Title: Small molecules in blood serum of postmenopausal women before a flaxseed diet (HILIC, positive ion mode)

Serum was collected from postmenopausal women before they began a six-week dietary intervention with flaxseed, and polar metabolites were profiled by hydrophilic interaction chromatography with positive-ion mass spectrometry. Flaxseed is rich in fibre, the omega-3 fatty acid alpha-linolenic acid and the lignan secoisolariciresinol diglucoside, which gut bacteria convert into enterolignans. These baseline samples describe serum before the flaxseed intervention began.

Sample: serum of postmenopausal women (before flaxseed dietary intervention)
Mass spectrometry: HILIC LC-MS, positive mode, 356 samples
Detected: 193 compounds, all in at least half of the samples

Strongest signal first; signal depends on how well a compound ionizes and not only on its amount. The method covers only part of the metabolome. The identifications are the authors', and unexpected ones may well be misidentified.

rank	molecule	seen in
1	Betaine	356/356
2	Carnitine	356/356
3	Choline	356/356
4	Creatine	356/356
5	Glutamine	356/356
6	Acetylcarnitine	356/356
7	LPC 16:0	356/356
8	Creatinine	356/356
9	Arginine	356/356
10	Stachydrine	356/356
11	Lysine	356/356
12	Phenylalanine	356/356
13	LPC 18:2	356/356
14	Tryptophan	356/356
15	Hypoxanthine	356/356
16	Histidine	356/356
17	TMAO	356/356
18	LPC 18:0	356/356
19	Citrulline	356/356
20	Ornithine	356/356
21	Alanine	356/356
22	Glycerophosphocholine	356/356
23	3-Methylhistidine	356/356
24	Proline	356/356
25	LPC 18:1	356/356
26	Isoleucine	356/356
27	Phenylacetylglutamine	356/356
28	4-Aminobenzoic acid	356/356
29	CAR 3:0	356/356
30	Threonine	356/356
31	Phe-Phe	356/356
32	Glutamic acid	356/356
33	N6-Methyllysine	356/356
34	LPC 20:4	356/356
35	Pyroglutamic acid	356/356
36	Butyrylcarnitine or Isobutyrylcarnitine	356/356
37	Valine	356/356
38	N6,N6,N6-Trimethyllysine	356/356
39	Dimethylarginine	356/356
40	Homoarginine	356/356
41	Caffeine	355/356
42	Serine	356/356
43	Glycine	356/356
44	N-Methylhistidine	356/356
45	Nicotinamide	356/356
46	LPC 16:1	356/356
47	Inosine	356/356
48	Methionine	356/356
49	CAR 8:0	356/356
50	Urocanic acid	356/356
51	1-Methylnicotinamide	356/356
52	CAR 10:0	356/356
53	SM 34:1;O2	356/356
54	N-Methylproline	356/356
55	Isovalerylcarnitine	356/356
56	Cystine	356/356
57	LPC 14:0	356/356
58	Linoleic acid	356/356
59	Val-Arg	356/356
60	Serotonin	355/356
61	CAR 6:0	356/356
62	Epoxy-octadecenoic acid	356/356
63	Ethanolamine	356/356
64	Pantothenic acid	356/356
65	4-Acetamidobutyric acid	356/356
66	Kynurenine	356/356
67	LPC 17:0	356/356
68	Phe-Leu	356/356
69	N-Methylalanine	356/356
70	7-Methylguanine	356/356
71	LPC 15:0	356/356
72	N-alpha-Acetylarginine	356/356
73	1-Methyladenosine	356/356
74	N8-Acetylspermidine	356/356
75	Glu-Gln	356/356
76	Phe-Trp	356/356
77	Piperine	339/356
78	N-Acetylornithine	356/356
79	LPC O-16:0	356/356
80	PC 16:0_18:1	356/356
81	Oleamide	356/356
82	Hexadecanedioic acid	356/356
83	5'-Methylthioadenosine	356/356
84	Biliverdin	356/356
85	PC 18:1_18:1	356/356
86	Galactosamine	356/356
87	LPC O-16:1	356/356
88	Sphingosine-1-phosphate	356/356
89	Tyrosine	356/356
90	LPE 16:0	356/356
91	Taurine	356/356
92	LPC O-18:1	356/356
93	Asn-Val-Arg	356/356
94	Adenine	356/356
95	N-Acetylputrescine	356/356
96	Homocitrulline	356/356
97	Lithocholylglycine	346/356
98	LPE 18:1	356/356
99	Cysteine-glutathione disulfide	356/356
100	CAR 12:0	356/356
101	3'-O-Methylinosine	356/356
102	LPE 18:0	356/356
103	Octadecanedioic acid	352/356
104	7-Hydroxy-3-oxo-4-cholestenoic acid	356/356
105	Cytosine	356/356
106	Alanyl-isoleucine	356/356
107	Guanidinosuccinic acid	356/356
108	CAR 4:0;OH	356/356
109	Ergothioneine	356/356
110	O-Methylcytidine	356/356
111	SM 18:1;O2/18:0	356/356
112	CAR 5:0;OH	356/356
113	N6-Acetyllysine	356/356
114	Glu-Gly	351/356
115	Aspartic acid	356/356
116	S-Sulfocysteine	356/356
117	Xanthine	356/356
118	Asp-Phe	354/356
119	N-Methylthreonine	356/356
120	1-Methylguanosine	356/356
121	Octadecadiynoic acid	355/356
122	Methionine sulfoxide	356/356
123	SM 18:1;O2/18:1	356/356
124	N2,N2-Dimethylguanosine	356/356
125	N-Acetylcarnosine	356/356
126	N-Acetylcytidine	356/356
127	N-Acetylhistidine	356/356
128	Prolylglycine	356/356
129	5-Acetylamino-6-amino-3-methyluracil or 5-Acetylamino-6-formylamino-3-methyluracil	311/356
130	N-Methylglutamic acid	356/356
131	His-Trp	348/356
132	Kynurenic acid	355/356
133	Hydroxymetoprolol	351/356
134	Dihydrouracil	354/356
135	2-Aminophenol	356/356
136	4,6-Diamino-5-formamidopyrimidine	356/356
137	Cotinine	352/356
138	Pipecolic acid	356/356
139	N-Methylisoleucine	356/356
140	His-Pro	356/356
141	Histidyl-Alanine	356/356
142	5-Methyl-5,6-dihydrouracil	356/356
143	Putrescine	356/356
144	3-Methyloxindole	281/356
145	Nicotinic acid	356/356
146	S-Adenosylhomocysteine	356/356
147	SM 18:1;O2/24:1	356/356
148	4-Guanidinobutyric acid	304/356
149	N-Acetyl-lactosamine or Galacto-N-biose	354/356
150	Glycocholic acid	320/356
151	Dodecalactone or cis-5-Dodecenoic acid	355/356
152	Guanosine	269/356
153	1-Methylhistamine	352/356
154	Indole-3-carboxaldehyde	330/356
155	4-Aminophenol	356/356
156	N-Methylanthranilic acid	288/356
157	N4-Acetylsulfamethoxazole	310/356
158	Leucyl-Leucine	339/356
159	1-Acetylimidazole	352/356
160	Pro-Hyp	348/356
161	Gly-Val	324/356
162	Guanine	356/356
163	7-Methylxanthine	309/356
164	4-Hydroxyomeprazole sulfide	227/356
165	Cysteinesulfinic acid	334/356
166	3-(1-Pyrazolyl)-alanine	274/356
167	Adenosine	314/356
168	Histamine	322/356
169	3-Methylxanthine	278/356
170	Phe-Arg	298/356
171	3-Aminophenol	356/356
172	Glycodeoxycholic acid	267/356
173	Androsterone glucuronide	305/356
174	N-Methylleucine	334/356
175	N5-(1-Iminoethyl)ornithine	356/356
176	1,7-Dimethyluric acid	245/356
177	4-Hydroxyquinoline	351/356
178	gamma-Glutamylmethionine	331/356
179	Cystathionine	199/356
180	N-Acetylhistamine	326/356
181	LPC 12:0	240/356
182	Nicotine 1'-oxide	240/356
183	N-Acetylmethionine	319/356
184	5-Methoxytryptophol	212/356
185	4-Acetylbutyric acid	294/356
186	4-Hydroxyhippuric acid	228/356
187	Acetaminophen	305/356
188	3-Methylglutarylcarnitine	233/356
189	Carisoprodol	205/356
190	O-Methyltyramine	289/356
191	Gabapentin	288/356
192	Cytidine	203/356
193	Biotin	185/356

The most intense signals are small polar nitrogen compounds such as betaine, carnitine, choline, creatine and acetylcarnitine, which are retained well and ionize readily in this mode, along with amino acids and lysophosphatidylcholines such as LPC 16:0. Diet- and drug-derived compounds such as stachydrine, caffeine, cotinine and acetaminophen reflect the participants' own food, tobacco and medication exposures.